Uridine phosphorylase (Upp1), Rattus norvegicus

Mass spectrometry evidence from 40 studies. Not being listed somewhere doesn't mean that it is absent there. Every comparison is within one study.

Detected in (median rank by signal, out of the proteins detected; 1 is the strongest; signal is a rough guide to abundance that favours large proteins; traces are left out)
  right atrium; #1200 of 5700 (1 study)
  left atrium; #1200 of 5600 (1 study)
  NR8383 cells; #1300 of 6000 (1 study)
  lung; #1500 of 7600 (2 studies, 820 to 2200)
  right ventricle; #1400 of 5300 (1 study)
  left ventricle; #1500 of 5400 (1 study)
  heart; #1400 of 4400 (7 studies, 1000 to 4200)
  nucleus accumbens; #1700 of 5900 (2 studies, 1100 to 2300)
  cardiomyocytes; #1500 of 4000 (3 studies, 1400 to 2200)
  frontal cortex; #2200 of 6700 (1 study)
  heart left ventricle; #1800 of 3300 (4 studies, 1300 to 2000)
  skeletal muscle; #1800 of 3400 (1 study)
  liver; #2000 of 4100 (3 studies, 1700 to 2100)
  atrial cardiomyocytes; #2200 of 4400 (1 study)
  glomerulus; #2900 of 6200 (1 study)
  spinal cord; #3000 of 6700 (2 studies, 2000 to 3900)
  hippocampus; #3600 of 8000 (3 studies, 3300 to 4900)
  kidney; #3500 of 7300 (3 studies, 2500 to 5000)
  bone marrow mesenchymal stromal cells; #3600 of 7300 (1 study)
  neurointermediate lobe of pituitary; #3600 of 7400 (2 studies, 3500 to 3700)
  thymus; #2700 of 3800 (1 study)
  kidney tubules; #3400 of 5900 (1 study)
  primitive heart tube; #4000 of 7100 (1 study)
  heart primordium; #4000 of 7200 (1 study)

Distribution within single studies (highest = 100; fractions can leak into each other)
  lung 100, skeletal muscle 30, kidney 24, testis 5
  microvascular fragment spheroids 100, angiotumoroids 80, tumor cell spheroids 30

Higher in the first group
  angiotumoroid (tumor cells plus microvascular fragments) vs tumor cell spheroid — angiotumoroids of primary rat breast tumor cells co-cultured with adipose-derived microvascular fragments in low-attachment culture vs spheroids of primary rat breast tumor cells grown in low-attachment culture — 2.5× (n=4)
  cryoapplication spinal cord injury site vs intact (15 h) — spinal cord of adult Sprague-Dawley rats — 2× (n=2)

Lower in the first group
  bile acid diet (1% w/w, 10 days) vs control diet — colonic epithelial cells isolated from male Wistar Munich rats — 1.3× (n=5)
  Tbx18 transduction vs GFP transduction — neonatal rat ventricular myocytes in culture — 1.3× (n=5)

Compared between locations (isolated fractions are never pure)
  cardiac fibroblasts vs cardiomyocytes — Rattus norvegicus — quantified only in cardiomyocytes (n=3)
  lung vs kidney — Rattus norvegicus — 4× higher (n=4)
  testis vs kidney — Rattus norvegicus — 4.6× lower (n=4)